**Proteins in conditioned medium from healthy mouse bone marrow c-Kit+ cells (rows 1–349 of 1047)**

Bone marrow cells carrying the c-Kit receptor, a marker of haematopoietic stem and progenitor cells, were enriched from control mice and cultured for a day. The proteins they released into the culture medium were then identified by label-free mass spectrometry. These control mice carry the inducible leukaemia system but lack the BCR::ABL1 fusion gene that drives chronic myeloid leukaemia in the model.

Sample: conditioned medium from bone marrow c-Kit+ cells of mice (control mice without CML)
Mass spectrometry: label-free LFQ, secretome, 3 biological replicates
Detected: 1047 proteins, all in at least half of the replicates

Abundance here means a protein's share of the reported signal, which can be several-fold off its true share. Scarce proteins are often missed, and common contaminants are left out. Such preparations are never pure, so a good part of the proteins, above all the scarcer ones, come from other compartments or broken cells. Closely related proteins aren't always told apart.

H3-3a/H3c2/H3c1/… (Histone H3.3): 49000 ppm; Tkt (Transketolase): 49000 ppm; H4c1 (Histone H4): 44000 ppm; Eno1 (Alpha-enolase): 44000 ppm; Aldoa (Fructose-bisphosphate aldolase A): 43000 ppm; Gpi (Glucose-6-phosphate isomerase): 33000 ppm; Hspa8 (Heat shock cognate 71 kDa protein): 31000 ppm; S100a9 (Protein S100-A9): 29000 ppm.
Chil3 (Chitinase-like protein 3): 26000 ppm; Pgk1 (Phosphoglycerate kinase 1): 23000 ppm; Ldha (L-lactate dehydrogenase A chain): 18000 ppm; Ltf (Lactotransferrin): 18000 ppm; Ppia (Peptidyl-prolyl cis-trans isomerase A): 16000 ppm; C3 (Complement C3): 16000 ppm; Hspa5 (Endoplasmic reticulum chaperone BiP): 15000 ppm; Lta4h (Leukotriene A-4 hydrolase): 15000 ppm.
Pdia3 (Protein disulfide-isomerase A3): 12000 ppm; Vcp (Transitional endoplasmic reticulum ATPase): 11000 ppm; Pgd (6-phosphogluconate dehydrogenase, decarboxylating): 11000 ppm; Ywhaz (14-3-3 protein zeta/delta): 10000 ppm; Lcp1 (Plastin-2): 10000 ppm; Msn (Moesin): 9200 ppm; Taldo1 (Transaldolase): 8800 ppm; Hsp90ab1 (Heat shock protein HSP 90-beta): 8800 ppm.
Flna (Filamin-A): 8300 ppm; Tpi1 (Triosephosphate isomerase): 8200 ppm; P4hb (Protein disulfide-isomerase): 8000 ppm; Arhgdib (Rho GDP-dissociation inhibitor 2): 6400 ppm; Pgam1 (Phosphoglycerate mutase 1): 5900 ppm; Eef2 (Elongation factor 2): 5900 ppm; Mpo (Myeloperoxidase): 5800 ppm; Serpinb1a (Leukocyte elastase inhibitor A): 5700 ppm.
Wdr1 (WD repeat-containing protein 1): 5400 ppm; Ftl1 (Ferritin light chain 1): 5300 ppm; Pnp (Purine nucleoside phosphorylase): 4800 ppm; Lcn2 (Neutrophil gelatinase-associated lipocalin): 4700 ppm; Vcl (Vinculin): 4700 ppm; Ngp (Neutrophilic granule protein): 4600 ppm; Ywhag (14-3-3 protein gamma): 4500 ppm; Hsp90b1 (Endoplasmin): 4500 ppm.
Cfl1 (Cofilin-1): 4100 ppm; Ywhae (14-3-3 protein epsilon): 4100 ppm; Gdi2 (Rab GDP dissociation inhibitor beta): 4000 ppm; Pygl (Glycogen phosphorylase, liver form): 4000 ppm; Eef1a1 (Elongation factor 1-alpha 1): 3900 ppm; Hsp90aa1 (Heat shock protein HSP 90-alpha): 3800 ppm; Acly (ATP-citrate synthase): 3700 ppm; Calr (Calreticulin): 3500 ppm.
Gapdh (Glyceraldehyde-3-phosphate dehydrogenase): 3400 ppm; Pfn1 (Profilin-1): 3300 ppm; Tln1 (Talin-1): 3300 ppm; Thbs1 (Thrombospondin-1): 3100 ppm; Gsr (Glutathione reductase, mitochondrial): 3000 ppm; Psma1 (Proteasome subunit alpha type-1): 2900 ppm; Fasn (Fatty acid synthase): 2800 ppm; Myh9 (Myosin-9): 2800 ppm.
Mdh2 (Malate dehydrogenase, mitochondrial): 2800 ppm; Uba52/Rps27a/Ubb/… (Ubiquitin-ribosomal protein eL40 fusion protein): 2800 ppm; Tuba1c/Tuba1b/Tuba1a/… (Tubulin alpha-1C chain): 2600 ppm; Pdia4 (Protein disulfide-isomerase A4): 2500 ppm; Gstm1 (Glutathione S-transferase Mu 1): 2500 ppm; Cap1 (Adenylyl cyclase-associated protein 1): 2400 ppm; Cct8 (T-complex protein 1 subunit theta): 2400 ppm; Cst3 (Cystatin-C): 2400 ppm.
Eef1g (Elongation factor 1-gamma): 2400 ppm; Rps6 (Small ribosomal subunit protein eS6): 2300 ppm; Mmp12 (Macrophage metalloelastase): 2300 ppm; Cct2 (T-complex protein 1 subunit beta): 2300 ppm; Psat1 (Phosphoserine aminotransferase): 2300 ppm; Elane (Neutrophil elastase): 2300 ppm; Ezr (Ezrin): 2200 ppm; Cct3 (T-complex protein 1 subunit gamma): 2200 ppm.
Uba1 (Ubiquitin-like modifier-activating enzyme 1): 2200 ppm; Chi3l1 (Chitinase-3-like protein 1): 2100 ppm; Actn4 (Alpha-actinin-4): 2100 ppm; Actn1 (Alpha-actinin-1): 2100 ppm; Prdx6 (Peroxiredoxin-6): 2000 ppm; Hba (Hemoglobin subunit alpha): 2000 ppm; Coro1a (Coronin-1A): 2000 ppm; Actr3 (Actin-related protein 3): 2000 ppm.
Hk3 (Hexokinase-3): 2000 ppm; Cct6a (T-complex protein 1 subunit zeta): 2000 ppm; Fth1 (Ferritin heavy chain): 1900 ppm; Hspa4 (Heat shock 70 kDa protein 4): 1900 ppm; Cltc (Clathrin heavy chain 1): 1900 ppm; H1-2 (Histone H1.2): 1900 ppm; G6pdx (Glucose-6-phosphate 1-dehydrogenase X): 1800 ppm; Psma3 (Proteasome subunit alpha type-3): 1800 ppm.
Ywhah (14-3-3 protein eta): 1800 ppm; Kpnb1 (Importin subunit beta-1): 1800 ppm; Ncl (Nucleolin): 1800 ppm; Iqgap1 (Ras GTPase-activating-like protein IQGAP1): 1700 ppm; Vim (Vimentin): 1700 ppm; Arpc1b (Actin-related protein 2/3 complex subunit 1B): 1700 ppm; Rps4x (Small ribosomal subunit protein eS4): 1600 ppm; Gda (Guanine deaminase): 1600 ppm.
Gsn (Gelsolin): 1600 ppm; Npepps (Puromycin-sensitive aminopeptidase): 1600 ppm; Tcp1 (T-complex protein 1 subunit alpha): 1600 ppm; Capg (Macrophage-capping protein): 1600 ppm; Rpsa (Small ribosomal subunit protein uS2): 1500 ppm; Myh4 (Myosin-4): 1500 ppm; Fdps (Farnesyl pyrophosphate synthase): 1500 ppm; Rps3a (Small ribosomal subunit protein eS1): 1500 ppm.
Rps3 (Small ribosomal subunit protein uS3): 1400 ppm; Idh1 (Isocitrate dehydrogenase [NADP] cytoplasmic): 1400 ppm; Ran (GTP-binding nuclear protein Ran): 1400 ppm; Calm1 (Calmodulin): 1400 ppm; Park7 (Parkinson disease protein 7 homolog): 1400 ppm; Arhgdia (Rho GDP-dissociation inhibitor 1): 1400 ppm; Rcc2 (Protein RCC2): 1400 ppm; S100a8 (Protein S100-A8): 1300 ppm.
Pgm1 (Phosphoglucomutase-1): 1300 ppm; Psma6 (Proteasome subunit alpha type-6): 1300 ppm; H1-4 (Histone H1.4): 1300 ppm; Rpl10a (Large ribosomal subunit protein uL1): 1300 ppm; Pfas (Phosphoribosylformylglycinamidine synthase): 1300 ppm; Fn1 (Fibronectin): 1300 ppm; Cct4 (T-complex protein 1 subunit delta): 1300 ppm; Pdcd6ip (Programmed cell death 6-interacting protein): 1300 ppm.
Cct7 (T-complex protein 1 subunit eta): 1300 ppm; Actr2 (Actin-related protein 2): 1200 ppm; Hspd1 (60 kDa heat shock protein, mitochondrial): 1200 ppm; Ganab (Neutral alpha-glucosidase AB): 1200 ppm; Cct5 (T-complex protein 1 subunit epsilon): 1200 ppm; Pa2g4 (Proliferation-associated protein 2G4): 1200 ppm; Pcna (Proliferating cell nuclear antigen): 1200 ppm; Arhgap45 (Rho GTPase-activating protein 45): 1200 ppm.
Psma7 (Proteasome subunit alpha type-7): 1200 ppm; Kars1 (Lysine--tRNA ligase): 1200 ppm; Hp (Haptoglobin): 1200 ppm; Capzb (F-actin-capping protein subunit beta): 1200 ppm; Itgb2 (Integrin beta-2): 1200 ppm; Sod1 (Superoxide dismutase [Cu-Zn]): 1200 ppm; Plec (Plectin): 1100 ppm; Sptbn1 (Spectrin beta chain, non-erythrocytic 1): 1100 ppm.
Rps18 (Small ribosomal subunit protein uS13): 1100 ppm; Arpc4 (Actin-related protein 2/3 complex subunit 4): 1100 ppm; Aldh2 (Aldehyde dehydrogenase, mitochondrial): 1100 ppm; Atic (Bifunctional purine biosynthesis protein ATIC): 1100 ppm; Txnrd1 (Thioredoxin reductase 1, cytoplasmic): 1100 ppm; Npm1 (Nucleophosmin): 1100 ppm; Set (Protein SET): 1100 ppm; Flnb (Filamin-B): 1100 ppm.
Ptpn6 (Tyrosine-protein phosphatase non-receptor type 6): 1100 ppm; Rack1 (Small ribosomal subunit protein RACK1): 1100 ppm; Rps11 (Small ribosomal subunit protein uS17): 1000 ppm; Arpc2 (Actin-related protein 2/3 complex subunit 2): 1000 ppm; Prdx1 (Peroxiredoxin-1): 1000 ppm; Sdcbp (Syntenin-1): 1000 ppm; Psmb6 (Proteasome subunit beta type-6): 1000 ppm; Ak2 (Adenylate kinase 2, mitochondrial): 980 ppm.
Sh3bgrl3 (SH3 domain-binding glutamic acid-rich-like protein 3): 980 ppm; Got2 (Aspartate aminotransferase, mitochondrial): 970 ppm; Rpia (Ribose-5-phosphate isomerase): 910 ppm; F13a1 (Coagulation factor XIII A chain): 890 ppm; Ahcy (Adenosylhomocysteinase): 870 ppm; Rps8 (Small ribosomal subunit protein eS8): 870 ppm; Sptan1 (Spectrin alpha chain, non-erythrocytic 1): 860 ppm; Pkm (Pyruvate kinase PKM): 860 ppm.
Prdx5 (Peroxiredoxin-5, mitochondrial): 860 ppm; Ppib (Peptidyl-prolyl cis-trans isomerase B): 840 ppm; Psma2 (Proteasome subunit alpha type-2): 830 ppm; Mdh1 (Malate dehydrogenase, cytoplasmic): 820 ppm; Hmgb2 (High mobility group protein B2): 820 ppm; Camp (Cathelicidin antimicrobial peptide): 800 ppm; Dpp3 (Dipeptidyl peptidase 3): 790 ppm; Ddb1 (DNA damage-binding protein 1): 790 ppm.
Eif3a (Eukaryotic translation initiation factor 3 subunit A): 780 ppm; Ada (Adenosine deaminase): 780 ppm; Selenbp1/Selenbp2 (Methanethiol oxidase): 770 ppm; Isyna1 (Inositol-3-phosphate synthase 1): 770 ppm; Lpl (Lipoprotein lipase): 760 ppm; Dbi (Acyl-CoA-binding protein): 760 ppm; Arpc3 (Actin-related protein 2/3 complex subunit 3): 750 ppm; Hbb-b1 (Hemoglobin subunit beta-1): 750 ppm.
Dars1 (Aspartate--tRNA ligase, cytoplasmic): 740 ppm; Macroh2a1 (Core histone macro-H2A.1): 730 ppm; Gpx1 (Glutathione peroxidase 1): 720 ppm; Ipo5 (Importin-5): 720 ppm; Cotl1 (Coactosin-like protein): 700 ppm; Rps14 (Small ribosomal subunit protein uS11): 700 ppm; Cyrib (CYFIP-related Rac1 interactor B): 700 ppm; Anxa1 (Annexin A1): 700 ppm.
Psmb1 (Proteasome subunit beta type-1): 700 ppm; Psmb4 (Proteasome subunit beta type-4): 690 ppm; Rps7 (Small ribosomal subunit protein eS7): 690 ppm; Lrg1 (Leucine-rich HEV glycoprotein): 690 ppm; Hnrnpa1 (Heterogeneous nuclear ribonucleoprotein A1): 670 ppm; Fh (Fumarate hydratase, mitochondrial): 670 ppm; Rpl12 (Large ribosomal subunit protein uL11): 670 ppm; Mvp (Major vault protein): 660 ppm.
Psma5 (Proteasome subunit alpha type-5): 660 ppm; Phgdh (D-3-phosphoglycerate dehydrogenase): 660 ppm; Vars1 (Valine--tRNA ligase): 660 ppm; Rps12 (Small ribosomal subunit protein eS12): 660 ppm; Prtn3 (Myeloblastin): 650 ppm; Psap (Prosaposin): 640 ppm; Mmp8 (Neutrophil collagenase): 630 ppm; Tagln2 (Transgelin-2): 610 ppm.
Psmb8 (Proteasome subunit beta type-8): 610 ppm; Lmnb1 (Lamin-B1): 600 ppm; Got1 (Aspartate aminotransferase, cytoplasmic): 600 ppm; Dut (Deoxyuridine 5'-triphosphate nucleotidohydrolase): 590 ppm; Tars1 (Threonine--tRNA ligase 1, cytoplasmic): 590 ppm; Ctsg (Cathepsin G): 590 ppm; Prkcsh (Glucosidase 2 subunit beta): 590 ppm; Itgam (Integrin alpha-M): 580 ppm.
Psmb7 (Proteasome subunit beta type-7): 580 ppm; Rpl5 (Large ribosomal subunit protein uL18): 580 ppm; Myl6 (Myosin light polypeptide 6): 570 ppm; Impa1 (Inositol monophosphatase 1): 570 ppm; H1-1 (Histone H1.1): 570 ppm; Ugp2 (UTP--glucose-1-phosphate uridylyltransferase): 570 ppm; S100a6 (Protein S100-A6): 560 ppm; Pebp1 (Phosphatidylethanolamine-binding protein 1): 560 ppm.
Rdx (Radixin): 550 ppm; Eif3b (Eukaryotic translation initiation factor 3 subunit B): 540 ppm; Supt16h (FACT complex subunit SPT16): 540 ppm; Ywhaq (14-3-3 protein theta): 540 ppm; Ctsz (Cathepsin Z): 520 ppm; Txn (Thioredoxin): 520 ppm; Eif4a1 (Eukaryotic initiation factor 4A-I): 510 ppm; Tpp2 (Tripeptidyl-peptidase 2): 510 ppm.
Psma4 (Proteasome subunit alpha type-4): 510 ppm; Pabpc1 (Polyadenylate-binding protein 1): 500 ppm; B2m (Beta-2-microglobulin): 500 ppm; Rps20 (Small ribosomal subunit protein uS10): 490 ppm; Tubb5 (Tubulin beta-5 chain): 490 ppm; Atp6v1a (V-type proton ATPase catalytic subunit A): 490 ppm; Ppp2r1a (Serine/threonine-protein phosphatase 2A 65 kDa regulatory subunit A alpha isoform): 490 ppm; Rps19 (Small ribosomal subunit protein eS19): 480 ppm.
Eif3c (Eukaryotic translation initiation factor 3 subunit C): 480 ppm; Rpl8 (Large ribosomal subunit protein uL2): 480 ppm; H1-3 (Histone H1.3): 470 ppm; Hars1 (Histidine--tRNA ligase, cytoplasmic): 470 ppm; Dhx9 (ATP-dependent RNA helicase A): 470 ppm; Adss2 (Adenylosuccinate synthetase isozyme 2): 470 ppm; Aldh9a1 (4-trimethylaminobutyraldehyde dehydrogenase): 470 ppm; Glud1 (Glutamate dehydrogenase 1, mitochondrial): 460 ppm.
Eprs1 (Bifunctional glutamate/proline--tRNA ligase): 460 ppm; Rbbp4 (Histone-binding protein RBBP4): 460 ppm; Clic1 (Chloride intracellular channel protein 1): 450 ppm; Ywhab (14-3-3 protein beta/alpha): 450 ppm; Adss1 (Adenylosuccinate synthetase isozyme 1): 450 ppm; Sf3b3 (Splicing factor 3B subunit 3): 440 ppm; Prdx2 (Peroxiredoxin-2): 430 ppm; Slc3a2 (Amino acid transporter heavy chain SLC3A2): 430 ppm.
Srm (Spermidine synthase): 430 ppm; Rps16 (Small ribosomal subunit protein uS9): 430 ppm; H1-5 (Histone H1.5): 420 ppm; Ca2 (Carbonic anhydrase 2): 420 ppm; Nucb1 (Nucleobindin-1): 410 ppm; Blmh (Bleomycin hydrolase): 410 ppm; Mcpt8 (Mast cell protease 8): 410 ppm; S100a11 (Protein S100-A11): 410 ppm.
Akr1a1 (Aldo-keto reductase family 1 member A1): 410 ppm; Psmd2 (26S proteasome non-ATPase regulatory subunit 2): 410 ppm; Apeh (Acylamino-acid-releasing enzyme): 410 ppm; Gart (Trifunctional purine biosynthetic protein adenosine-3): 410 ppm; Psmb2 (Proteasome subunit beta type-2): 400 ppm; Pgls (6-phosphogluconolactonase): 400 ppm; Rpl3 (Large ribosomal subunit protein uL3): 390 ppm; Plcg2 (1-phosphatidylinositol 4,5-bisphosphate phosphodiesterase gamma-2): 390 ppm.
Cycs (Cytochrome c, somatic): 390 ppm; Ptgr1 (Prostaglandin reductase 1): 380 ppm; Hexb (Beta-hexosaminidase subunit beta): 380 ppm; Myg1 (MYG1 exonuclease): 380 ppm; H2ax (Histone H2AX): 380 ppm; Arpc5 (Actin-related protein 2/3 complex subunit 5): 380 ppm; Cndp2 (Cytosolic non-specific dipeptidase): 370 ppm; Rpl6 (Large ribosomal subunit protein eL6): 360 ppm.
Prep (Prolyl endopeptidase): 360 ppm; Rplp0 (Large ribosomal subunit protein uL10): 360 ppm; Rps2 (Small ribosomal subunit protein uS5): 360 ppm; Hmgb1 (High mobility group protein B1): 360 ppm; Rps9 (Small ribosomal subunit protein uS4): 360 ppm; Prpf19 (Pre-mRNA-processing factor 19): 360 ppm; Rps5 (Small ribosomal subunit protein uS7): 360 ppm; Tubb4b (Tubulin beta-4B chain): 360 ppm.
Stip1 (Stress-induced-phosphoprotein 1): 350 ppm; Rars1 (Arginine--tRNA ligase, cytoplasmic): 340 ppm; Atp6v1b2 (V-type proton ATPase subunit B, brain isoform): 340 ppm; Ruvbl2 (RuvB-like 2): 330 ppm; Aars1 (Alanine--tRNA ligase, cytoplasmic): 330 ppm; Fermt3 (Fermitin family homolog 3): 330 ppm; Rpl11 (Large ribosomal subunit protein uL5): 330 ppm; Farsb (Phenylalanine--tRNA ligase beta subunit): 330 ppm.
Gusb (Beta-glucuronidase): 330 ppm; Eif3l (Eukaryotic translation initiation factor 3 subunit L): 330 ppm; Adsl (Adenylosuccinate lyase): 320 ppm; Cse1l (Exportin-2): 320 ppm; Hprt1 (Hypoxanthine-guanine phosphoribosyltransferase): 320 ppm; Psmb3 (Proteasome subunit beta type-3): 310 ppm; Cs (Citrate synthase, mitochondrial): 310 ppm; Ctsd (Cathepsin D): 310 ppm.
Tuba4a (Tubulin alpha-4A chain): 310 ppm; Mif (Macrophage migration inhibitory factor): 310 ppm; Man2b1 (Lysosomal alpha-mannosidase): 310 ppm; Anxa11 (Annexin A11): 310 ppm; Hist2h2aa1/H2ac20 (Histone H2A type 2-A): 310 ppm; Dld (Dihydrolipoyl dehydrogenase, mitochondrial): 310 ppm; Thop1 (Thimet oligopeptidase): 310 ppm; Aco2 (Aconitate hydratase, mitochondrial): 300 ppm.
Rab11a/Rab11b (Ras-related protein Rab-11A): 300 ppm; Qsox1 (Sulfhydryl oxidase 1): 300 ppm; Hnrnpc (Heterogeneous nuclear ribonucleoproteins C1/C2): 300 ppm; Coro1c (Coronin-1C): 300 ppm; Ide (Insulin-degrading enzyme): 300 ppm; Snrpd2 (Small nuclear ribonucleoprotein Sm D2): 290 ppm; Dcps (m7GpppX diphosphatase): 290 ppm; Rpl13 (Large ribosomal subunit protein eL13): 290 ppm.
Hyou1 (Hypoxia up-regulated protein 1): 290 ppm; Lgals3 (Galectin-3): 290 ppm; Rps17 (Small ribosomal subunit protein eS17): 290 ppm; Ero1a (ERO1-like protein alpha): 290 ppm; Snd1 (Staphylococcal nuclease domain-containing protein 1): 290 ppm; Cars1 (Cysteine--tRNA ligase, cytoplasmic): 290 ppm; Gsto1 (Glutathione S-transferase omega-1): 290 ppm; Shmt2 (Serine hydroxymethyltransferase, mitochondrial): 290 ppm.
Rnh1 (Ribonuclease inhibitor): 280 ppm; Shmt1 (Serine hydroxymethyltransferase, cytosolic): 280 ppm; Nans (N-acetylneuraminate-9-phosphate synthase): 280 ppm; Srsf1 (Serine/arginine-rich splicing factor 1): 280 ppm; Psmb10 (Proteasome subunit beta type-10): 280 ppm; Usp14 (Ubiquitin carboxyl-terminal hydrolase 14): 270 ppm; Hnrnpf (Heterogeneous nuclear ribonucleoprotein F): 270 ppm; Rrbp1 (Ribosome-binding protein 1): 270 ppm.
Rpl18 (Large ribosomal subunit protein eL18): 270 ppm; Rnpep (Aminopeptidase B): 270 ppm; Yars1 (Tyrosine--tRNA ligase, cytoplasmic): 270 ppm; Eif2s1 (Eukaryotic translation initiation factor 2 subunit 1): 270 ppm; Padi4 (Protein-arginine deiminase type-4): 270 ppm; Eif3e (Eukaryotic translation initiation factor 3 subunit E): 270 ppm; Psph (Phosphoserine phosphatase): 270 ppm; Hspa9 (Stress-70 protein, mitochondrial): 260 ppm.
Lsp1 (Lymphocyte-specific protein 1): 260 ppm; Psmd5 (26S proteasome non-ATPase regulatory subunit 5): 260 ppm; Sae1 (SUMO-activating enzyme subunit 1): 260 ppm; Rbbp7 (Histone-binding protein RBBP7): 260 ppm; Ighm (Immunoglobulin heavy constant mu): 260 ppm; Arg1 (Arginase-1): 260 ppm; Pepd (Xaa-Pro dipeptidase): 260 ppm; Gss (Glutathione synthetase): 260 ppm.
Mmp9 (Matrix metalloproteinase-9): 250 ppm; Gm2a (Ganglioside GM2 activator): 250 ppm; Msra (Mitochondrial peptide methionine sulfoxide reductase): 250 ppm; Rpl15 (Large ribosomal subunit protein eL15): 240 ppm; Smc1a (Structural maintenance of chromosomes protein 1A): 240 ppm.

Much of the top of the list is intracellular: histones H3 and H4, glycolytic and pentose-phosphate enzymes (enolase, aldolase, transketolase, phosphoglycerate kinase) and chaperones. This points to release from dying or damaged cells as well as true secretion. Neutrophil granule proteins such as lactotransferrin, S100-A9 and Chil3 rank high, and myeloperoxidase, Ngp and lipocalin-2 are also present, so maturing granulocytic cells are likely present in the c-Kit+ culture.